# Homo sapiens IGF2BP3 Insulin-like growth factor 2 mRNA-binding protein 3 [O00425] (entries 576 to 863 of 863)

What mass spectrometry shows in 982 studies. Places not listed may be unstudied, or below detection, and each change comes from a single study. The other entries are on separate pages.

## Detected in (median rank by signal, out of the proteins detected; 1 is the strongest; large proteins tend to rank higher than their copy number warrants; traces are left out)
  Mono-Mac-6 cells; #3000 of 6000 (1 study)
  BT-474 cells; #2900 of 5600 (1 study)
  MM6 cells; #3000 of 5900 (1 study)
  thyroid gland; #2500 of 4000 (1 study)
  Merkel cell carcinoma xenograft tumor (Homo sapiens with Mus musculus); #4100 of 11000 (1 study)
  SW48 cells; #2300 of 3400 (1 study)
  KG-1 cells; #3100 of 6000 (1 study)
  mammary epithelial and breast cancer cell lines; #2700 of 4300 (1 study)
  medulloblastoma tumor; #3800 of 8300 (1 study)
  MDA-MB-415 cells; #2700 of 4000 (1 study)
  Hs 578T cells; #3200 of 5500 (1 study)
  soleus muscle; #3300 of 5800 (1 study)
  MCF-7 cells; #3800 of 7600 (4 studies, 2600 to 4300)
  U2OS cells; #3100 of 5200 (4 studies, 2900 to 4700)
  bladder cancer cell lines; #3100 of 4900 (1 study)
  colorectal tumor; #3700 of 6600 (2 studies, 2100 to 5200)
  pancreatic neuroendocrine neoplasm; #3900 of 7000 (1 study)
  giant cell tumor of bone cells; #4100 of 7000 (1 study)
  TT cells; #4500 of 8100 (1 study)
  cervical squamous cell carcinoma cells; #4000 of 6300 (1 study)
  SW1463 cells; #4800 of 8600 (1 study)
  pancreas; #4100 of 6400 (1 study)
  jejunal mucosa; #4200 of 6400 (1 study)
  OVCAR-8 cells; #4200 of 6000 (1 study)
  jejunal enterocytes; #4200 of 6200 (1 study)

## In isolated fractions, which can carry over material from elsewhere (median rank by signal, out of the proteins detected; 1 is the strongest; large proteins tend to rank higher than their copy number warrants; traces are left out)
  H1299 cells, nuclear inclusions; #69 of 3300 (1 study)
  KU812 cells, RNA-binding proteome; #80 of 1400 (1 study)
  melanoma cells, 80S monosomes; #42 of 250 (1 study)
  kidney organoids, extracellular matrix; #170 of 3500 (1 study)
  HepG2 cells, mitochondria; #120 of 1700 (1 study)
  HEK293F cells, sucrose cushion pellet; #130 of 2000 (1 study)
  fibroblasts, organelles; #270 of 6700 (1 study)
  HEK293 cells, polysome fractions 9-10; #180 of 2900 (1 study)
  fibroblasts, organelles (Homo sapiens with Murine respirovirus); #280 of 6700 (1 study)
  HEK293 cells, polysome fractions 11-20; #170 of 2300 (1 study)
  mammary epithelial cells, ribosomes; #110 of 880 (1 study)
  melanoma cells, 60S ribosomal subunits; #51 of 200 (1 study)
  IMR-90 cells, insoluble fraction; #340 of 7300 (1 study)
  fetal cortex cerebroids, cellular CHAPS-soluble fraction; #210 of 2700 (1 study)
  rhabdomyosarcoma cells, membranes; #280 of 4500 (1 study)
  iPSC-derived cortical neurons, insoluble fraction; #250 of 3200 (1 study)
  melanoma cells, 40S ribosomal subunits; #95 of 460 (1 study)
  HEK293T cells, microsomes; #360 of 6400 (1 study)
  kidney organoids, cellular fraction; #290 of 4100 (1 study)
  MIA PaCa-2 cells, membranes; #220 of 2300 (1 study)
  Expi293F cells, ribosomes; #95 of 410 (1 study)
  Huh7 cells, polysomes (Homo sapiens with Poliovirus); #150 of 990 (1 study)
  Huh7 cells, polysomes (Homo sapiens with Zika virus); #150 of 960 (1 study)
  Huh7 cells, polysomes; #160 of 990 (1 study)
  NCCIT cells, membranes; #310 of 3400 (1 study)
  LAPC-4 cells, extracellular vesicles; #420 of 5600 (1 study)
  HEK293F cells, cytoplasm; #440 of 5700 (1 study)
  IMR-90 cells, soluble fraction; #490 of 7100 (1 study)
  RPE1 cells, chromatin; #420 of 4600 (1 study)
  virions (Zaire ebolavirus with Homo sapiens); #360 of 3300 (1 study)
  Huh7 cells, polysomes (Homo sapiens with Dengue virus); #190 of 880 (1 study)
  K562 cells, NP-40-soluble fraction; #480 of 5400 (1 study)
  HEK293F cells, nucleus; #510 of 5100 (1 study)
  BEL-1 cells, cell surface; #360 of 2300 (1 study)
  iPSC-derived cardiac fibroblast matrix, decellularized extracellular matrix; #620 of 5700 (1 study)
  16HBE14o- cells, extracellular vesicles; #300 of 1200 (1 study)
  Caco-2 cells, culture medium; #400 of 2000 (1 study)
  K562 cells, lysosomal insoluble fraction; #550 of 3600 (1 study)
  engineered vascular tissue, ECM-enriched extract (guanidine); #820 of 7800 (1 study)
  NGP cells, plasma membrane; #700 of 5500 (1 study)
  HCT116 cells, cytoplasm; #540 of 3200 (1 study)
  naive pluripotent stem cells, chromatin; #740 of 5600 (1 study)
  iPSC-derived motor neurons, synaptosomes; #590 of 3300 (1 study)
  myoblasts, membranes; #570 of 3000 (1 study)
  L363 cells, cell surface; #580 of 3000 (1 study)
  iPSC-derived astrocytes, extracellular vesicles (Homo sapiens with JC polyomavirus); #660 of 3600 (1 study)
  Huh7 cells, cytoplasm; #830 of 5700 (1 study)
  HEK293F cells, cytosol; #600 of 2900 (1 study)
  HEK293 cells, exported nanoparticle-condensate complexes; #560 of 2500 (1 study)
  HEK293F cells, microsomes; #700 of 3500 (1 study)
  NLF cells, plasma membrane; #780 of 4300 (1 study)
  fibroblasts, nucleus; #980 of 6600 (1 study)
  HEK293 cells, Sarkosyl-soluble fraction; #710 of 3300 (1 study)
  HCT116 cells, nucleus; #740 of 3700 (2 studies, 460 to 1000)
  BV-173 cells, cell surface; #620 of 2500 (1 study)
  pancreatic cancer cell lines, nucleus; #660 of 2800 (1 study)
  PC-3 cells, membranes; #850 of 4600 (1 study)
  fibroblasts, nucleus (Homo sapiens with Murine respirovirus); #1000 of 6600 (1 study)
  RPMI 8226 cells, cell surface; #750 of 3400 (1 study)
  pancreatic cancer cell lines, culture medium; #830 of 4100 (1 study)
  HEK293 cells, nucleoplasm; #760 of 3400 (1 study)
  RPE1 cells, DNA-protein cross-links; #610 of 2200 (1 study)
  HCT116 cells, membranes; #820 of 3800 (1 study)
  AMO-1 cells, cell surface; #780 of 3400 (1 study)
  BEAS-2B cells, nucleus; #810 of 3600 (1 study)
  umbilical vein endothelial cells, mitochondria (Homo sapiens with Acinetobacter baumannii); #720 of 2600 (1 study)
  engineered vascular tissue, soluble extract; #1300 of 8100 (1 study)
  induced pluripotent stem cells, mitochondria-enriched membranes; #840 of 3300 (1 study)
  HBEC34-KT cells, culture medium; #1100 of 5000 (1 study)
  MRC-5 cells, membranes; #810 of 2800 (1 study)
  LNCaP cells, extracellular vesicles; #950 of 3800 (1 study)
  virions (Human betaherpesvirus 5 with Homo sapiens); #820 of 2800 (1 study)
  iPSC-derived astrocytes, extracellular vesicles; #940 of 3600 (1 study)
  SH-SY5Y cells, plasma membrane; #1100 of 4600 (1 study)
  BEAS-2B cells, cytoplasm; #1000 of 3800 (1 study)
  PC-3 cells, extracellular vesicles; #970 of 3600 (1 study)
  Huh7 cells, nucleus; #1100 of 4200 (1 study)
  HEK293 cells, mitochondria; #1300 of 5600 (4 studies, 780 to 1600)
  16HBE14o- cells, microvesicles; #1100 of 3800 (1 study)
  pancreatic cancer cell lines, cell surface; #1000 of 3600 (1 study)
  cancer-associated fibroblasts, culture medium; #1100 of 4100 (1 study)
  SK-N-BE(2)-C cells, plasma membrane; #1300 of 4900 (1 study)
  lung cancer cell lines, culture medium; #1200 of 4100 (1 study)
  fibroblasts, cytosol; #1500 of 6100 (1 study)
  colorectal cancer cell lines, culture medium; #1200 of 4100 (1 study)
  fibroblasts, cytosol (Homo sapiens with Murine respirovirus); #1400 of 5900 (1 study)
  HEK293 cells, chromatin; #1300 of 4500 (1 study)
  NB-EBC1 cells, plasma membrane; #1400 of 5000 (1 study)
  foreskin fibroblasts, cytoplasm; #1700 of 5900 (1 study)

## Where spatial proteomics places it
  nucleus; NCI-H1568 cells, NCI-H1975 cells, NCI-H2009 cells, NCI-H727 cells, MRC-5 cells
  high-density nucleosol, including ribosome; HCC827 cells, NCI-H322 cells, U251 cells

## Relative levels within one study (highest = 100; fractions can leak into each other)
  autonomic ganglia cancer cell lines 100, pancreas cancer cell lines 56, liver cancer cell lines 44, soft tissue cancer cell lines 44, down to prostate cancer cell lines 7
  PC-3 cells 100, ABC-1 cells 44, RERF-LC-KJ cells 28
  HCC1569 cells 100, BT-549 cells 94, HCC1937 cells 69, HCC70 cells 65, down to LCC2 cells 17
  CAL-51 cells 100, BT-20 cells 50, MDA-MB-157 cells 49, HCC1143 cells 41, down to MCF7 cells 12
  HCC1599 cells 100, BT-549 cells 52, MDA-MB-231 cells 48, HCC1937 cells 42, down to HCC2157 cells 14
  induced pluripotent stem cells 100, neural progenitor cells 70, cortical neurons 35
  induced pluripotent stem cells 100, embryoid bodies 87, foreskin fibroblasts 46
  induced pluripotent stem cells 100, HT-29 cells 59, RKO cells 21
  embryoid bodies 100, embryonic stem cells 91, foreskin fibroblasts 41
  embryoid bodies 100, embryonic stem cells 69, foreskin fibroblasts 35
  BEL-1 cells cell surface 100, BV-173 cells cell surface 44, SUP-B15 cells cell surface 25, EBV B lymphoblastoid cells cell surface 19, down to SEM cells cell surface 7
  NB4 cells 100, SET-2 cells 91, Kasumi-1 cells 84, OCI-AML5 cells 70, down to OCI-AML2 cells 3
  A375 cells 100, G-361 cells 99, SK-MEL-1 cells 71, RPMI-7951 cells 66, down to SH-4 cells 26
  TANOUE cells 100, MN-60 cells 88, PEER cells 71, SEM cells 68, down to Kasumi-10 cells 8
  SU.86.86 cells 100, KYSE-270 cells 63, COR-L24 cells 35, TT cells 3
  PL45 cells 100, MIA PaCa-2 cells 93, AsPC-1 cells 67, Hs 766T cells 27
  embryonic stem cells 100, 2102Ep cells 34, foreskin fibroblasts 29
  NUGC cells 100, MKN cells 75, HFE cells 25
  fractions of trophectoderm stem cells: nanovesicles 100, whole 69, extracellular vesicles 45
  SK-N-AS cells 100, CAL-33 cells 29, HEK293T cells 26, Jurkat cells 21
  HEK293T cells 100, RPE1 cells 81, HCT116 cells 73, U2OS cells 6
  Hep3B cells 100, SNU-182 cells 97, HepG2 cells 91, HuH-6 cells 60, down to HuH-1 cells 23
  K562 cells 100, A431 cells 92, BLM cells 60, LPS141 cells 40, down to Jurkat cells 28
  Panc 10.05 cells 100, SW1990 cells 74, AsPC-1 cells 48, PANC-1 cells 45, down to HPAC cells 30
  A549 cells 100, K562 cells 89, HepG2 cells 72, GAMG cells 49, down to MCF7 cells 1
  Hep3B cells 100, SNU-182 cells 97, HepG2 cells 91, Huh-6 cells 60, down to HuH-1 cells 23
  astrocytes 100, GIN8 cells 56, GIN31 cells 50, GIN28 cells 34
  astrocytes membranes 100, GIN8 cells membranes 52, GIN31 cells membranes 48, GIN28 cells membranes 22
  PANC-1 cells 100, PANC-1 and stellate cell co-culture 93
  NIH:OVCAR-3 cells 100, IGROV1 cells 75, OVSAHO cells 58, A2780 cells 49, down to CaOV3 cells 10
  K562 cells 100, MOLM-16 cells 45, NOMO-1 cells 8
  fractions of HEK293T cells: microsomes 100, REEP5-positive ER membrane vesicles 39, whole 30
  fractions of HEK293T cells: microsomes 100, SEC61b-positive ER membrane vesicles 38, whole 23

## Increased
  dBET6-resistant vs parental, in human A1847 ovarian cancer cells: 12-fold (n=4)
  thalidomide-degrader-resistant vs parental, in human A1847 ovarian cancer cells: 13-fold (n=4)
  PRDX6 knockdown vs control siRNA, in human A549 lung carcinoma cells: 1.6-fold (n=3)
  adrenocortical tumour vs normal adrenal tissue, in adrenal gland tissue from children: 3.1-fold (n=32)
  EBV infection (7 days) vs uninfected, in primary B cells isolated from human peripheral blood and cultured: 1.6-fold (n=3)
  EBV infection (14 days) vs uninfected, in primary B cells isolated from human peripheral blood and cultured: 2.1-fold (n=3)
  EBV infection (28 days) vs uninfected, in primary B cells isolated from human peripheral blood and cultured: 7-fold (n=3)
  50 µM morphine (24 h) vs untreated, in extracellular vesicles released by primary human brain microvascular endothelial cells grown in culture: 1.9-fold (n=3)
  BT-549 triple-negative breast cancer cells vs non-tumorigenic MCF-10A cells, in human BT-549 breast cancer cells vs human MCF-10A breast epithelial cells: 1.6-fold (n=9)
  development group (neonates and infants) vs children and adults, in brain microvessels isolated from post-mortem human cortex: 13-fold (n=10)
  interferon gamma (600 ng/ml, 48 h) vs DMSO vehicle control, in colorectal cancer patient-derived organoid cells expanded in culture: 1.5-fold (n=3)
  FBL knockdown vs scrambled control, 48 h, in cultured human cells: 1.5-fold (n=3)
  FBL knockdown vs scrambled control, 96 h, in cultured human cells: 1.6-fold (n=3)
  cysteine vs untreated, in human cultured cells: 1.5-fold (n=3)
  conversion into adipocyte-like cells vs non-converted fibroblasts, in normal human dermal fibroblasts cultured in vitro: 2.1-fold (n=6)
  embryoid body differentiation vs undifferentiated stem cells, in embryoid bodies differentiated from human HS980 embryonic stem cells vs human HS980 embryonic stem cells: 1.4-fold (n=3)
  doxycycline-induced EWSR1-FLI1 knockdown vs untreated, in human EW-1 Ewing sarcoma cells with doxycycline-inducible EWSR1-FLI1 shRNA: 1.7-fold (n=3)
  YRDC knockdown vs control knockdown, both in high threonine medium, in human GSC456 glioblastoma stem cells: 1.4-fold (n=4)
  CSC-enriched spheroids in serum-free 3D culture vs adherent parental cells in serum-containing medium, in human HCT116 colorectal cancer cells: 1.5-fold (n=3)
  HNF4A DNA-binding domain deletion vs wild type, at day 16, in immature hepatocytes (day 16 of differentiation) derived from human embryonic stem cells: 1.6-fold (n=4)
  miR-940 overexpression vs control pre-miR transfection, in human HT-1080 fibrosarcoma cells: 2.1-fold (n=4)
  PSTK knockout vs wild type, both treated with BSO, in human HT-1080 cells: 1.5-fold (n=5)
  25 µM mitragynine (24 h) vs DMSO vehicle, in human HT-29 colorectal adenocarcinoma cells: 1.6-fold (n=5)
  50 µM mitragynine (24 h) vs DMSO vehicle, in human HT-29 colorectal adenocarcinoma cells: 1.7-fold (n=5)
  Zika virus infection vs mock, in empty-vector control cells, in human Huh7.5 hepatoma cells transduced with lentivirus: 1.9-fold (n=4)
  dengue virus 2 infection vs mock, in empty-vector control cells, in human Huh7.5 hepatoma cells transduced with lentivirus: 1.7-fold (n=5)
  day 8 vs day 0 of neuronal differentiation, in H9 human embryonic stem cells differentiating into induced neurons by NGN2 induction: 1.4-fold (n=2)
  day 10 vs day 0 of neuronal differentiation, in H9 human embryonic stem cells differentiating into induced neurons by NGN2 induction: 1.6-fold (n=2)
  day 7 of neuronal induction vs undifferentiated iPSCs, in human iPSC-derived cells carrying doxycycline-inducible NGN2, cultured feeder-free: 1.6-fold (n=3)
  day 14 of neuronal induction vs undifferentiated iPSCs, in human iPSC-derived cells carrying doxycycline-inducible NGN2, cultured feeder-free: 1.7-fold (n=3)
  iPSC 201B7 vs parental dermal fibroblasts, in human induced pluripotent stem cells 201B7 vs human dermal fibroblasts HDF1388 in culture: 2.3-fold (n=3)
  JC polyomavirus infection (day 14) vs mock infection, in small extracellular vesicles from the supernatant of human iPSC-derived astrocytes: 1.8-fold (n=4)
  JC polyomavirus infection (day 21) vs mock infection, in small extracellular vesicles from the supernatant of human iPSC-derived astrocytes: 1.8-fold (n=4)
  JC polyomavirus infection (day 28) vs mock infection, in small extracellular vesicles from the supernatant of human iPSC-derived astrocytes: 1.6-fold (n=4)
  hepatocellular carcinoma tumor vs adjacent non-tumor tissue, in liver tissue from patients with hepatocellular carcinoma: 8.9-fold (n=124)
  hepatocellular carcinoma tumor vs matched adjacent non-tumor tissue, in liver tissue of hepatocellular carcinoma patients: 8.5-fold (n=8)
  day 15 of differentiation vs day 0, wild type, in human LUHMES cells differentiated towards neurons in culture: 1.7-fold (n=3)
  large cell neuroendocrine carcinoma vs adenocarcinoma, in early-stage non-small cell lung cancer tumours: 1.7-fold (n=10)
  squamous cell carcinoma vs adenocarcinoma, in primary non-small cell lung tumours from patients: 3.8-fold (n=24)
  doxycycline-induced expanded PABPN1 (Ala16) vs vehicle, in soluble nuclear fraction of human MB135 myoblasts with inducible PABPN1 Ala16: 2.1-fold (n=3)
  TGF-β1 (10 days) vs untreated, in human MCF10A cells: 1.3-fold (n=2)
  palbociclib (7 days) vs DMSO, in serum-containing medium, in human MDA-MB-231 breast cancer cells: 1.6-fold (n=2)
  palbociclib (7 days) vs DMSO, serum-free medium for the last 24 h, in human MDA-MB-231 breast cancer cells: 1.6-fold (n=3)
  doxycycline-induced EWSR1-FLI1 knockdown vs untreated, in human MHH-ES-1 Ewing sarcoma cells with doxycycline-inducible EWSR1-FLI1 shRNA: 1.8-fold (n=3)
  TA shRNA knockdown vs wild type (10 days), in human MKL-1 Merkel cell carcinoma cells: 1.5-fold (n=3)
  STAU1 knockdown vs control, in human RD embryonal rhabdomyosarcoma cells: 1.6-fold (n=3)
  miR-195-5p mimic vs negative control mimic, in human RKO colorectal cancer cells: 1.7-fold (n=3)
  10 µM TBBPA vs DMSO (8 days), in in vitro differentiated human SGBS adipocytes: 1.6-fold (n=4)
  doxycycline-induced EWSR1-FLI1 knockdown vs untreated, in human SK-ES-1 Ewing sarcoma cells with doxycycline-inducible EWSR1-FLI1 shRNA: 1.6-fold (n=3)
  PMA-differentiated M0 macrophages vs undifferentiated THP-1 monocytes, in PMA-differentiated human THP-1 macrophages vs human THP-1 cells: 2-fold (n=3)
  TA shRNA knockdown vs wild type (10 days), in human WaGa Merkel cell carcinoma cells: 1.7-fold (n=3)

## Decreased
  22Rv1 prostate cancer cells vs benign RWPE-1 cells, both in MEM, in human 22Rv1 prostate cancer cells vs human RWPE-1 benign prostate epithelial cells: 1.6-fold (n=3)
  term vs second trimester gestation, in extracellular vesicles isolated from human amniotic fluid: 2.6-fold (n=6)
  day 25 vs day 0 of differentiation, in human cerebral organoids derived from stem cells: 1.5-fold (n=4)
  day 43 vs day 0 of differentiation, in human cerebral organoids derived from stem cells: 1.9-fold (n=4)
  day 70 vs day 0 of differentiation, in human cerebral organoids derived from stem cells: 2.8-fold (n=4)
  day 120 vs day 0 of differentiation, in human cerebral organoids derived from stem cells: 3.3-fold (n=4)
  neurons vs neural progenitor cells, in cortical neurons differentiated from human induced pluripotent stem cells vs neural progenitor cells differentiated from human induced pluripotent stem cells: 2-fold (n=6)
  cortical organoids (IDMA medium) vs undifferentiated iPSCs, in 10-week cortical organoids differentiated from human induced pluripotent stem cells vs human induced pluripotent stem cells (UCLiOO017-A-1 line): 6.6-fold (n=3)
  cortical organoids (BrainPhys medium) vs undifferentiated iPSCs, in 10-week cortical organoids differentiated from human induced pluripotent stem cells vs human induced pluripotent stem cells (UCLiOO017-A-1 line): 4.7-fold (n=3)
  covalent PIN1 inhibitor CL41 vs DMSO, in cultured human cells: 1.3-fold (n=2)
  covalent PIN1 inhibitor CL71 vs DMSO, in cultured human cells: 1.3-fold (n=2)
  covalent PIN1 inhibitor CL74 vs DMSO, in cultured human cells: 1.3-fold (n=2)
  90 days of differentiation vs undifferentiated stem cells, in human neocortex-derived neuroepithelial stem cell cultures: 1.6-fold (n=3)
  120 days of differentiation vs undifferentiated stem cells, in human neocortex-derived neuroepithelial stem cell cultures: 1.6-fold (n=2)
  BRG1 knockout after 8 months vs early time point, in human HCT116 colorectal cancer cells: 1.9-fold (n=2)
  day 20 of HC3X differentiation vs day 0 undifferentiated, in human induced pluripotent stem cells undergoing hepatogenic differentiation: 1.8-fold (n=4)
  ATRA (10 µM, 72 h) vs no ATRA, wild type, in human HL-60 cells: 1.9-fold (n=2)
  10 µM DUBTAC A1 (48 h) vs DMSO, in human Huh7 cells: 2.8-fold (n=3)
  day 7 vs day 0 of differentiation, in human imBMEP-A immortalized bone marrow erythroid progenitor cells: 2.6-fold (n=8)
  Ngn2-induced neurons (18 days) vs hiPSCs, in human hiPSC-derived Ngn2-induced neurons vs human hiPSCs: 2.4-fold (n=2)
  day 1 vs day 0 of neuronal differentiation, in H9 human embryonic stem cells differentiating into induced neurons by NGN2 induction: 1.4-fold (n=2)
  day 2 vs day 0 of neuronal differentiation, in H9 human embryonic stem cells differentiating into induced neurons by NGN2 induction: 1.5-fold (n=2)
  day 40 neurons vs undifferentiated iPSCs, in human iPSC-derived NGN2-induced glial-free excitatory neurons (igNeurons) differentiated from iPSCs: 6.3-fold (n=3)
  pro-fibrotic conditions (no bFGF, higher seeding density) vs control (bFGF), in decellularized extracellular matrix deposited by iPSC-derived cardiac fibroblasts: 2.1-fold (n=3)
  day 60 vs day 5 of maturation, wild type, in human iPSC-derived cardiomyocytes: 2.7-fold (n=3)
  day 60 vs day 5 of maturation, cTnC D65A mutant, in human iPSC-derived cardiomyocytes: 5.1-fold (n=3)
  day 17 of differentiation vs day 0, in human induced pluripotent stem cells differentiated into keratinocytes in culture: 1.5-fold (n=5)
  day 3 vs day 0 of doxycycline-induced NGN3 differentiation, in human NGN3-inducible iPSC-derived neurons (NGN3m line) differentiated in culture: 1.6-fold (n=3)
  day 5 vs day 0 of doxycycline-induced NGN3 differentiation, in human NGN3-inducible iPSC-derived neurons (NGN3m line) differentiated in culture: 1.5-fold (n=3)
  day 4 of differentiation vs day 0 iPSCs, in human Ff-I01 iPSCs differentiated into hepatocyte-like cells in 2D culture: 1.7-fold (n=2)
  day 7 of differentiation vs day 0 iPSCs, in human Ff-I01 iPSCs differentiated into hepatocyte-like cells in 2D culture: 2-fold (n=3)
  day 9 of differentiation vs day 0 iPSCs, in human Ff-I01 iPSCs differentiated into hepatocyte-like cells in 2D culture: 1.6-fold (n=3)
  day 11 of differentiation vs day 0 iPSCs, in human Ff-I01 iPSCs differentiated into hepatocyte-like cells in 2D culture: 1.7-fold (n=3); this study has 3 more such comparisons
  imatinib-resistant ImR vs parental K562, both drug-free, in human K562 chronic myeloid leukemia cells and their imatinib-resistant derivative ImR: 1.5-fold (n=4)
  day 34 vs day 22 of differentiation, in kidney organoids differentiated from human induced pluripotent stem cells: 1.7-fold (n=3)
  differentiation day 2 (48 h) vs proliferating myoblasts (day -1), in immortalized human KM155C25 skeletal muscle satellite cells: 1.3-fold (n=3)
  differentiation day 3 (72 h) vs proliferating myoblasts (day -1), in immortalized human KM155C25 skeletal muscle satellite cells: 1.5-fold (n=3)
  differentiation day 4 (96 h) vs proliferating myoblasts (day -1), in immortalized human KM155C25 skeletal muscle satellite cells: 1.5-fold (n=3)
  lymphocyte-rich hepatocellular carcinoma vs adjacent normal tissue, in formalin-fixed paraffin-embedded liver tissue from patients with hepatocellular carcinoma: 17-fold (n=13)
  LNCaP prostate cancer cells vs benign RWPE-1 cells, both in MEM, in human LNCaP prostate cancer cells vs human RWPE-1 benign prostate epithelial cells: 11-fold (n=3)
  day 120 vs day 40 in hSYN1::dTomato+ neurons, in hSYN1::dTomato-positive cells FACS-sorted from telencephalic organoids grown from human H9 dual reporter stem cells: 2.8-fold (n=3)
  PC3 prostate cancer cells vs benign RWPE-1 cells, both in MEM, in human PC3 prostate cancer cells vs human RWPE-1 benign prostate epithelial cells: 3.5-fold (n=3)
  day 8 vs day 0 of neuronal induction, 2D culture, in human ReNcell neural stem cells differentiated into neurons: 1.4-fold (n=2)
  day 18 vs day 0 of neuronal induction, 2D culture, in human ReNcell neural stem cells differentiated into neurons: 1.6-fold (n=2)
  day 8 vs day 0 of neuronal induction, 3D culture, in human ReNcell neural stem cells differentiated into neurons: 1.4-fold (n=2)
  day 18 vs day 0 of neuronal induction, 3D culture, in human ReNcell neural stem cells differentiated into neurons: 1.4-fold (n=2)
  6 h recovery vs no recovery after 1.75 mM formaldehyde, wild type, in DNA-cross-linked proteins purified (PxP) from human RPE1 cells: 2.3-fold (n=3)
  lytic reactivation vs latent, both UV-crosslinked, in XRNAX interphase extracts from KSHV-infected human TREx-BCBL1-RTA cells: 1.7-fold (n=2)

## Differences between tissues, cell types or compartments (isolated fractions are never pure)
  nucleus vs cytoplasm in mock-infected cells, in Homo sapiens cultured cells: 2.8-fold higher (n=4)
  embryonic stem cells vs foreskin fibroblasts, in Homo sapiens: 3.3-fold higher (n=3)
  fibroblasts vs embryonic stem cells, in Homo sapiens: 6-fold lower (n=3)
  fibroblasts vs iPSCs, in Homo sapiens: 2.2-fold lower (n=3)
  foreskin fibroblasts vs H9 embryonic stem cells, in Homo sapiens: 2.2-fold lower (n=3)
  foreskin fibroblasts vs HS980 embryonic stem cells, in Homo sapiens: 2-fold lower (n=3)
  nuclear vs cytoplasmic fraction, mock-infected, in Homo sapiens foreskin fibroblasts: 1.5-fold higher (n=3)
  plasma membrane vs crude membrane in hCMEC/D3 cells, in Homo sapiens hCMEC/D3 cells: 1.8-fold lower (n=3)
  HCT116 vs HCT15 cells, both with BSA vehicle, in Homo sapiens: 1.6-fold lower (n=6)
  microsomes vs cell lysate, in human HEK293T cells expressing cleavable epitope-tagged REEP5: 3.2-fold higher (n=3)
  microsomes vs cell lysate, in human HEK293T cells expressing cleavable epitope-tagged SEC61b: 4.1-fold higher (n=3)
  HepG2 cells vs PH5CH hepatocytes, in Homo sapiens: 2.7-fold higher (n=3)
  HLE cells vs PH5CH hepatocytes, in Homo sapiens: 1.6-fold higher (n=3)
  HT-29 cells vs iPSCs, in Homo sapiens: 1.6-fold lower (n=3)
  Huh-7 Lunet hepatoma cells vs HEK293 cells, in Homo sapiens: 2.7-fold higher (n=4)
  HUVECs vs iPSCs, in Homo sapiens: 1.6-fold lower (n=3)
  hiPS cells vs HEK293 cells, both carrying inducible KRAB-dCas9, in Homo sapiens: 3.3-fold higher (n=3)
  neurites vs somata, wild-type ZNF804A, in Homo sapiens iPSC-derived cortical neurons: 1.6-fold lower (n=5)
  100,000 g pellet vs 10,000 g pellet, in extracellular vesicles from conditioned medium of human Jurkat cells: 11-fold lower (n=3)
  KURAMOCHI vs NIHOVCAR3 cells, in Homo sapiens: 2.1-fold lower (n=6)
  KURAMOCHI vs CAOV3 cells, in Homo sapiens: 4-fold higher (n=6)
  CD44-negative GLAST-negative oligodendrocyte-like cells vs CD44-positive GLAST-positive astrocyte-like cells, in sorted cells of the IDH1-mutant astrocytoma-derived line LGG275 after growth factor withdrawal: 1.6-fold higher (n=3)
  MCF-7 vs HEK293 cells, in Homo sapiens: 42-fold lower (n=3)
  RKO cells vs iPSCs, in Homo sapiens: 4.6-fold lower (n=3)

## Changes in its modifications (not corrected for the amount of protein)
  K242 acetylation (O00425): HDAC3 knockout with catalytically inactive HDAC3 vs wild type, in human HAP1 cells: 1.4-fold higher (n=3)
  K450 ubiquitination (GlyGly-Lys) (O00425): SARS-CoV-2 infection (24 h) vs mock, in human A549-ACE2 cells: 1.6-fold lower (n=4)
  S180 phosphorylation (O00425): 30 min anti-IgM stimulation vs unstimulated, both with DMSO solvent, in human BL-2 Burkitt lymphoma cells: 1.6-fold lower (n=2)
  S184 phosphorylation (O00425): USP7 inhibitor (4 h) vs untreated, in human retinal pigment epithelial cells: 1.3-fold lower (n=2)
  S184 phosphorylation (O00425): okadaic acid vs untreated, in human retinal pigment epithelial cells: 1.3-fold lower (n=3)
  S184 phosphorylation (O00425): DYRK1A(WT)-SFB overexpression vs parental, in human RPE-1 retinal pigment epithelial cells: 1.4-fold higher (n=4)
  S184 phosphorylation (O00425): kinase-dead DYRK1A(K188R)-SFB vs wild-type DYRK1A-SFB overexpression, in human RPE-1 retinal pigment epithelial cells: 1.5-fold lower (n=4)
  S248 phosphorylation (O00425): copanlisib plus subasumstat (24 h) vs vehicle control (24 h), in human pancreatic ductal adenocarcinoma cells: 1.8-fold higher (n=3)
  S481 phosphorylation (O00425): copanlisib (24 h) vs vehicle control (24 h), in human pancreatic ductal adenocarcinoma cells: 2-fold higher (n=3)
  S481 phosphorylation (O00425): copanlisib plus subasumstat (24 h) vs vehicle control (24 h), in human pancreatic ductal adenocarcinoma cells: 2.2-fold higher (n=3)
  T148 phosphorylation (O00425): copanlisib (24 h) vs vehicle control (24 h), in human pancreatic ductal adenocarcinoma cells: 1.8-fold higher (n=3)
  T148 phosphorylation (O00425): copanlisib plus subasumstat (24 h) vs vehicle control (24 h), in human pancreatic ductal adenocarcinoma cells: 1.9-fold higher (n=3)
  T249 phosphorylation (O00425): MRTX1257 (24 h) vs DMSO, in human MIA PaCa-2 pancreatic cancer cells: 1.8-fold higher (n=4)
  T249 phosphorylation (O00425): copanlisib plus subasumstat (24 h) vs vehicle control (24 h), in human pancreatic ductal adenocarcinoma cells: 1.7-fold higher (n=3)
  T528 phosphorylation (O00425): 4 days vs 0 min of differentiation, in human pluripotent stem cells differentiating into cerebral organoids: 1.3-fold higher (n=4)
  T528 phosphorylation (O00425): 8 days vs 0 min of differentiation, in human pluripotent stem cells differentiating into cerebral organoids: 1.5-fold higher (n=4)